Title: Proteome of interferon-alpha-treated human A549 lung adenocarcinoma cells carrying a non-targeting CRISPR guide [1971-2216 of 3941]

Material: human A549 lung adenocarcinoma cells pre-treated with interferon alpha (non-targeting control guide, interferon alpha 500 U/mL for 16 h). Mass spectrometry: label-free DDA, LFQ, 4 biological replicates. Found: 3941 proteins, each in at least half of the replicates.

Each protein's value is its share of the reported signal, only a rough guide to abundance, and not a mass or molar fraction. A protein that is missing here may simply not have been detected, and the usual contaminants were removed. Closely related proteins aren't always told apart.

Activating signal cointegrator 1 (TRIP4): 63 ppm, seen in 3 of 4; Alpha-adducin (ADD1): 63 ppm; Metastasis-associated protein MTA2 (MTA2): 63 ppm; Alpha-2-macroglobulin receptor-associated protein (LRPAP1): 63 ppm; UDP-glucose:glycoprotein glucosyltransferase 1 (UGGT1): 63 ppm; Replication termination factor 2 (RTF2): 63 ppm; F-box-like/WD repeat-containing protein TBL1XR1 (TBL1XR1): 63 ppm; Ribosome biogenesis protein NOP53 (NOP53): 63 ppm; Laminin subunit gamma-1 (LAMC1): 63 ppm; Alanyl-tRNA editing protein Aarsd1 (AARSD1): 63 ppm; Proteasome maturation protein (POMP): 63 ppm; Poly(A) polymerase alpha (PAPOLA): 63 ppm; Transformer-2 protein homolog alpha (TRA2A): 63 ppm, seen in 3 of 4; Insulin-like growth factor 2 mRNA-binding protein 3 (IGF2BP3): 63 ppm; Mothers against decapentaplegic homolog 3 (SMAD3): 63 ppm; Nuclear pore complex protein Nup205 (NUP205): 63 ppm; DNA-directed RNA polymerase II subunit RPB11-a (POLR2J/POLR2J3/POLR2J2): 63 ppm, seen in 3 of 4; Unconventional myosin-XVIIIa (MYO18A): 62 ppm.
Anion exchange protein 2 (SLC4A2): 62 ppm; Protein timeless homolog (TIMELESS): 62 ppm; Protein phosphatase 1 regulatory subunit 12A (PPP1R12A): 62 ppm; Procollagen galactosyltransferase 1 (COLGALT1): 62 ppm; Coiled-coil domain-containing protein 12 (CCDC12): 62 ppm, seen in 3 of 4; RNA-binding protein PNO1 (PNO1): 62 ppm; Active breakpoint cluster region-related protein (ABR): 62 ppm; Cancer-related nucleoside-triphosphatase (NTPCR): 62 ppm; ER membrane protein complex subunit 2 (EMC2): 62 ppm; Band 4.1-like protein 2 (EPB41L2): 62 ppm; Ribosome quality control complex subunit NEMF (NEMF): 62 ppm; Fragile X messenger ribonucleoprotein 1 (FMR1): 62 ppm; Large ribosomal subunit protein bL28m (MRPL28): 62 ppm; Cofilin-2 (CFL2): 62 ppm; DBIRD complex subunit ZNF326 (ZNF326): 62 ppm; ADP-ribosylation factor GTPase-activating protein 1 (ARFGAP1): 62 ppm; Vesicle-trafficking protein SEC22b (SEC22B): 62 ppm; Poly(A)-specific ribonuclease PARN (PARN): 62 ppm.
Negative elongation factor B (NELFB): 62 ppm; Thioredoxin-related transmembrane protein 2 (TMX2): 62 ppm; Solute carrier family 12 member 2 (SLC12A2): 62 ppm; Elongator complex protein 1 (ELP1): 62 ppm; Neutral cholesterol ester hydrolase 1 (NCEH1): 62 ppm; Protein CIP2A (CIP2A): 62 ppm; RNA polymerase-associated protein RTF1 homolog (RTF1): 62 ppm, seen in 3 of 4; Ras-related protein Rab-35 (RAB35): 61 ppm; Protein transport protein Sec24B (SEC24B): 61 ppm; Rho GTPase-activating protein 17 (ARHGAP17): 61 ppm; Ribosome production factor 2 homolog (RPF2): 61 ppm; Nucleolar complex protein 4 homolog (NOC4L): 61 ppm; Neudesin (NENF): 61 ppm; Small ribosomal subunit protein uS9m (MRPS9): 61 ppm; cAMP-dependent protein kinase catalytic subunit alpha (PRKACA): 61 ppm; Charged multivesicular body protein 2b (CHMP2B): 61 ppm; Small ribosomal subunit protein uS10m (MRPS10): 61 ppm; E3 ubiquitin-protein ligase RBBP6 (RBBP6): 61 ppm.
Damage-control phosphatase ARMT1 (ARMT1): 61 ppm; Formin-like protein 1 (FMNL1): 61 ppm; Protein FAM162A (FAM162A): 61 ppm; (E3-independent) E2 ubiquitin-conjugating enzyme (UBE2O): 60 ppm; COP9 signalosome complex subunit 7a (COPS7A): 60 ppm; Vacuolar protein-sorting-associated protein 25 (VPS25): 60 ppm; Chromatin target of PRMT1 protein (CHTOP): 60 ppm; Nck-associated protein 1 (NCKAP1): 60 ppm; DnaJ homolog subfamily C member 2 (DNAJC2): 60 ppm; Acetyl-CoA carboxylase 1 (ACACA): 60 ppm; TLC domain-containing protein 1 (TLCD1): 60 ppm, seen in 3 of 4; Small ribosomal subunit protein mS39 (PTCD3): 60 ppm; ATP-dependent DNA helicase Q1 (RECQL): 60 ppm; THUMP domain-containing protein 1 (THUMPD1): 60 ppm; Nuclear pore complex protein Nup107 (NUP107): 60 ppm; c-Myc-binding protein (MYCBP): 60 ppm; Large ribosomal subunit protein mL46 (MRPL46): 60 ppm; Luc7-like protein 3 (LUC7L3): 60 ppm.
DnaJ homolog subfamily C member 10 (DNAJC10): 60 ppm; Versican core protein (VCAN): 60 ppm, seen in 3 of 4; Arfaptin-1 (ARFIP1): 60 ppm; Succinate--CoA ligase [ADP-forming] subunit beta, mitochondrial (SUCLA2): 60 ppm; Proteasome adapter and scaffold protein ECM29 (ECPAS): 60 ppm; UPF0488 protein C8orf33 (C8orf33): 59 ppm; Mitochondrial disaggregase (CLPB): 59 ppm; G2/mitotic-specific cyclin-B1 (CCNB1): 59 ppm; BOS complex subunit NCLN (NCLN): 59 ppm; CCAAT/enhancer-binding protein beta (CEBPB): 59 ppm, seen in 3 of 4; Large subunit GTPase 1 homolog (LSG1): 59 ppm; Mannose-1-phosphate guanylyltransferase regulatory subunit alpha (GMPPA): 59 ppm; Pseudouridylate synthase 7 homolog (PUS7): 59 ppm; Large ribosomal subunit protein mL48 (MRPL48): 59 ppm; Transforming growth factor-beta-induced protein ig-h3 (TGFBI): 59 ppm; Glycogen phosphorylase, liver form (PYGL): 59 ppm; Xaa-Pro aminopeptidase 1 (XPNPEP1): 59 ppm; Septin-10 (SEPTIN10): 59 ppm.
Apoptosis regulator BAX (BAX): 59 ppm; Ubiquitin-like modifier-activating enzyme 6 (UBA6): 59 ppm; Atypical kinase COQ8B, mitochondrial (COQ8B): 59 ppm; m7GpppX diphosphatase (DCPS): 59 ppm; Probable ATP-dependent RNA helicase DDX23 (DDX23): 59 ppm; Coiled-coil domain-containing protein 86 (CCDC86): 59 ppm; Kinesin-like protein KIF21A (KIF21A): 59 ppm; Large ribosomal subunit protein mL37 (MRPL37): 59 ppm; Prosaposin (PSAP): 59 ppm; Telomere-associated protein RIF1 (RIF1): 59 ppm; Small ribosomal subunit protein mS23 (MRPS23): 59 ppm; Epidermal growth factor receptor kinase substrate 8 (EPS8): 59 ppm; Golgi-associated PDZ and coiled-coil motif-containing protein (GOPC): 59 ppm; Serum response factor-binding protein 1 (SRFBP1): 59 ppm, seen in 3 of 4; Scaffold attachment factor B2 (SAFB2): 59 ppm; Guanine nucleotide-binding protein-like 3 (GNL3): 58 ppm; 3'(2'),5'-bisphosphate nucleotidase 1 (BPNT1): 58 ppm, seen in 3 of 4; AP-2 complex subunit mu (AP2M1): 58 ppm.
General transcription factor IIE subunit 1 (GTF2E1): 58 ppm; Ribosyldihydronicotinamide dehydrogenase [quinone] (NQO2): 58 ppm; RNA-binding protein FXR2 (FXR2): 58 ppm; Sterol O-acyltransferase 1 (SOAT1): 58 ppm; COP9 signalosome complex subunit 5 (COPS5): 58 ppm; Adenosine deaminase (ADA): 58 ppm; RNA-binding protein 24 (RBM24/RBM38): 58 ppm; Glycogenin-1 (GYG1): 58 ppm; Exosome complex component RRP42 (EXOSC7): 58 ppm; Density-regulated protein (DENR): 58 ppm; Triokinase/FMN cyclase (TKFC): 58 ppm; DNA ligase 3 (LIG3): 58 ppm; Superkiller complex protein 2 (SKIC2): 58 ppm; Holocytochrome c-type synthase (HCCS): 58 ppm; RNA polymerase II subunit A C-terminal domain phosphatase SSU72 (SSU72): 58 ppm; Translocation protein SEC63 homolog (SEC63): 58 ppm; Protein PBDC1 (PBDC1): 58 ppm; Protein phosphatase 1A (PPM1A): 58 ppm.
Heme oxygenase 2 (HMOX2): 58 ppm; SWI/SNF-related matrix-associated actin-dependent regulator of chromatin subfamily E member 1 (SMARCE1): 57 ppm; Ribosomal biogenesis protein LAS1L (LAS1L): 57 ppm; Cdc42-interacting protein 4 (TRIP10): 57 ppm; sn-1-specific diacylglycerol lipase ABHD11 (ABHD11): 57 ppm; Protein FAM136A (FAM136A): 57 ppm; General transcription factor IIF subunit 2 (GTF2F2): 57 ppm; CD2-associated protein (CD2AP): 57 ppm; Vacuolar protein sorting-associated protein 28 homolog (VPS28): 57 ppm, seen in 3 of 4; WW domain-containing transcription regulator protein 1 (WWTR1): 57 ppm; Nuclear receptor corepressor 2 (NCOR2): 57 ppm; Golgi-resident adenosine 3',5'-bisphosphate 3'-phosphatase (BPNT2): 57 ppm; Tumor protein D53 (TPD52L1): 57 ppm, seen in 3 of 4; Cytoplasmic aconitate hydratase (ACO1): 57 ppm; DNA repair protein RAD50 (RAD50): 57 ppm; RNA helicase aquarius (AQR): 57 ppm; Rab GDP dissociation inhibitor alpha (GDI1): 57 ppm; Caveolae-associated protein 2 (CAVIN2): 57 ppm.
F-box only protein 22 (FBXO22): 57 ppm; Serine/threonine-protein kinase PLK1 (PLK1): 57 ppm; Dynamin-like GTPase OPA1, mitochondrial (OPA1): 57 ppm; Regulation of nuclear pre-mRNA domain-containing protein 1B (RPRD1B): 57 ppm; Protein Red (IK): 57 ppm; RNA polymerase-associated protein LEO1 (LEO1): 57 ppm; DNA fragmentation factor subunit alpha (DFFA): 57 ppm; Tubulin--tyrosine ligase-like protein 12 (TTLL12): 57 ppm; Serine/threonine-protein kinase greatwall (MASTL): 57 ppm, seen in 3 of 4; 5'-deoxynucleotidase HDDC2 (HDDC2): 56 ppm; Guanine nucleotide-exchange factor SEC12 (PREB): 56 ppm; Ras-related protein Rab-5B (RAB5B): 56 ppm; Ragulator complex protein LAMTOR3 (LAMTOR3): 56 ppm; tRNA (adenine(58)-N(1))-methyltransferase catalytic subunit TRMT61A (TRMT61A): 56 ppm; ATP-binding cassette sub-family C member 2 (ABCC2): 56 ppm; Ubiquitin-conjugating enzyme E2 C (UBE2C): 56 ppm; U3 small nucleolar RNA-associated protein 15 homolog (UTP15): 56 ppm; ATP-dependent RNA helicase DDX54 (DDX54): 56 ppm.
Exosome complex component 10 (EXOSC10): 56 ppm; Flotillin-2 (FLOT2): 56 ppm; Cullin-1 (CUL1): 56 ppm; Replication factor C subunit 2 (RFC2): 56 ppm; Tripeptidyl-peptidase 1 (TPP1): 56 ppm; Myc-associated zinc finger protein (MAZ): 56 ppm; Phosphomevalonate kinase (PMVK): 55 ppm; tRNA (guanine(27)-N(2))-dimethyltransferase (TRMT1L): 55 ppm; CCR4-NOT transcription complex subunit 1 (CNOT1): 55 ppm; Ribonucleoside-diphosphate reductase subunit M2 (RRM2): 55 ppm; RNA-binding protein RO60 (RO60): 55 ppm; Calcineurin subunit B type 1 (PPP3R1): 55 ppm; Serine/threonine-protein kinase OSR1 (OXSR1): 55 ppm; Dihydropteridine reductase (QDPR): 55 ppm; tRNA (guanine-N(7)-)-methyltransferase (METTL1): 55 ppm; Mitochondrial import receptor subunit TOM22 homolog (TOMM22): 55 ppm; Probable ATP-dependent RNA helicase DDX20 (DDX20): 55 ppm; DNA polymerase epsilon subunit 3 (POLE3): 55 ppm.
THO complex subunit 3 (THOC3): 55 ppm; Integrin alpha-V (ITGAV): 55 ppm; Dihydrofolate reductase (DHFR): 55 ppm; Proline-rich AKT1 substrate 1 (AKT1S1): 55 ppm, seen in 3 of 4; BOS complex subunit NOMO1 (NOMO1): 55 ppm; Major prion protein (PRNP): 55 ppm; Cytochrome b-245 light chain (CYBA): 55 ppm; Outer mitochondrial transmembrane helix translocase (ATAD1): 55 ppm; Nuclear pore complex protein Nup50 (NUP50): 55 ppm; Serine hydrolase RBBP9 (RBBP9): 55 ppm; Exosome complex component MTR3 (EXOSC6): 55 ppm; Protein phosphatase 3 catalytic subunit alpha (PPP3CA/PPP3CB): 55 ppm; C-terminal-binding protein 1 (CTBP1): 54 ppm; Alpha-parvin (PARVA): 54 ppm; Charged multivesicular body protein 7 (CHMP7): 54 ppm; E3 ubiquitin-protein ligase NEDD4 (NEDD4): 54 ppm; Phosphatidylinositol transfer protein beta isoform (PITPNB): 54 ppm; Cleavage stimulation factor subunit 1 (CSTF1): 54 ppm.
Ataxin-2 (ATXN2): 54 ppm; Mitochondrial fission 1 protein (FIS1): 54 ppm, seen in 3 of 4; Zinc finger protein 512 (ZNF512): 54 ppm; Large ribosomal subunit protein uL15m (MRPL15): 54 ppm; Rho guanine nucleotide exchange factor 1 (ARHGEF1): 54 ppm; U5 small nuclear ribonucleoprotein TSSC4 (TSSC4): 54 ppm; Extended synaptotagmin-2 (ESYT2): 54 ppm; Probable ATP-dependent RNA helicase DHX37 (DHX37): 54 ppm; Fibronectin (FN1): 54 ppm; Titin (TTN): 54 ppm, seen in 2 of 4; Ribosome production factor 1 (RPF1): 54 ppm; Calcium/calmodulin-dependent protein kinase type II subunit delta (CAMK2D): 54 ppm; FAST kinase domain-containing protein 2, mitochondrial (FASTKD2): 54 ppm; Acyl-protein thioesterase 2 (LYPLA2): 54 ppm; E3 ubiquitin-protein ligase BRE1A (RNF20): 54 ppm; Pericentriolar material 1 protein (PCM1): 54 ppm; Nuclear pore complex protein Nup160 (NUP160): 54 ppm; Tyrosine-protein phosphatase non-receptor type 1 (PTPN1): 54 ppm.
E3 ubiquitin-protein ligase RBX1 (RBX1): 54 ppm, seen in 3 of 4; E3 ubiquitin-protein ligase HECTD1 (HECTD1): 54 ppm; Lysophosphatidylserine lipase ABHD12 (ABHD12): 54 ppm; Polyadenylate-binding protein-interacting protein 1 (PAIP1): 54 ppm; Lysine-specific histone demethylase 1A (KDM1A): 54 ppm; Plasminogen activator inhibitor 1 (SERPINE1): 53 ppm; Rac GTPase-activating protein 1 (RACGAP1): 53 ppm; Catenin beta-1 (CTNNB1): 53 ppm; LEM domain-containing protein 2 (LEMD2): 53 ppm; Ankyrin repeat and KH domain-containing protein 1 (ANKHD1): 53 ppm; Arginyl-tRNA--protein transferase 1 (ATE1): 53 ppm; Ras association domain-containing protein 2 (RASSF2): 53 ppm; Polymerase delta-interacting protein 3 (POLDIP3): 53 ppm; Rapamycin-insensitive companion of mTOR (RICTOR): 53 ppm, seen in 3 of 4; Oxysterol-binding protein 1 (OSBP): 53 ppm; UDP-glucose 4-epimerase (GALE): 53 ppm, seen in 3 of 4; WD repeat-containing protein 55 (WDR55): 53 ppm; Suppressor of SWI4 1 homolog (PPAN): 53 ppm.
Elongation factor-like GTPase 1 (EFL1): 53 ppm; Transmembrane protein 179B (TMEM179B): 53 ppm, seen in 3 of 4; E3 ubiquitin-protein ligase TRIM21 (TRIM21): 53 ppm; Translation initiation factor eIF2 assembly protein (CDC123): 53 ppm; AP-3 complex subunit beta-1 (AP3B1): 53 ppm; Periodic tryptophan protein 2 homolog (PWP2): 53 ppm; Pyrroline-5-carboxylate reductase 3 (PYCR3): 53 ppm; FK506-binding protein 15 (FKBP15): 53 ppm; Protein SCO2 homolog, mitochondrial (SCO2): 53 ppm; DNA-directed RNA polymerase II subunit RPB1 (POLR2A): 52 ppm; N-acetyl-D-glucosamine kinase (NAGK): 52 ppm; DNA-directed RNA polymerase I subunit RPA1 (POLR1A): 52 ppm.